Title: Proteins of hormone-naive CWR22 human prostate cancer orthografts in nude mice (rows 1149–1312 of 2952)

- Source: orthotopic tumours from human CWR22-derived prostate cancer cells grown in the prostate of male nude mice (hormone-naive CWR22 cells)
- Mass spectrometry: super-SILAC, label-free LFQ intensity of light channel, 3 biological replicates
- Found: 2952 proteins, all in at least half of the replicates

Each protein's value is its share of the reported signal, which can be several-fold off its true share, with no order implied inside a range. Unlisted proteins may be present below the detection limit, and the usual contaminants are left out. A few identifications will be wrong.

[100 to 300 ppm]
- AASDHPPT
- AATF
- ABCF1
- ACAD8
- ACSF3
- AFG3L2
- AKAP8
- ALDH1B1
- AP3M1
- APOD
- ARFIP2
- ARHGEF7
- ARPC1B
- ATP6V1B2
- ATXN2L
- B4DGR9 Creatine kinase U-type, mitochondrial
- BAG5
- CANT1
- CBR4
- CBS
- CCDC86
- CD44
- CHDH
- CHLSN
- CHORDC1
- CLIP1
- CMBL
- COG4
- COPS4
- COPS8
- CORO7
- CPNE1
- CRIP2
- CUL4B
- CUTA
- CZIB
- DCTN2
- DDI2
- DDX24
- DDX56
- DHODH
- DHRS7B
- DUS1L
- DUS3L
- DYNC1LI2
- EARS2
- EEF1A2
- EIF4B
- EPCAM
- EXOSC3
- FAM114A2
- GALE
- GALK2
- GNAI3
- GNG12
- GNPDA1
- GORASP2
- GSTT1
- GTF3C2
- HAGH
- HSPA14
- IDH3A
- IMPA1
- IPO8
- IRF2BP1
- IRF3
- JPT2
- KIF21A
- KNTC1
- LRRFIP1
- LSR
- LYRM7
- MACROD1
- MAN2A1
- MAP2K2
- MAP7
- MFN2
- MLH1
- MMAA
- MRPL17
- MRPL43
- MRPL49
- MRPL50
- MRPS11
- MRPS12
- MRPS2
- MRPS33
- MRPS35
- MRPS6
- MTX3
- MVD
- MYO18A
- MYO1B
- NAXD
- NDUFB6
- NIF3L1
- NMNAT1
- NOL11
- NOL3
- NOLC1
- NUP160
- NUP62
- OXA1L
- PCCA
- PCID2
- PLCB3
- PMS1
- POFUT1
- POLR1C
- PPP2R1A
- PRPS2
- PSMB2
- PSMD2
- PSMG1
- PSPH
- PTGR2
- PURB
- PWP2
- PXMP2
- Q6TXQ4 H3L-like histone
- RELA
- RFC2
- RNMT
- RPAP3
- RUFY1
- SAP30
- SEC63
- SKIC8
- SLC25A40
- SLC44A2
- SNX9
- SPATA20
- SPTBN1
- SUOX
- SUPT5H
- TBL1XR1
- TIMM50
- TM9SF3
- TMEM87A
- TMEM87B
- TMOD3
- TMPRSS2
- TNFRSF10B
- TOP2A
- TPP1
- TPRKB
- TPT1
- TRMT112
- TUBA1C
- TUBGCP3
- UBE3C
- UBE4A
- UFSP2
- USP10
- UTP18
- VAV2
- VPS4B
- VPS51
- VRK1
- WDR43
- WDR46
- WRNIP1
- YBX1
- ZC3HAV1L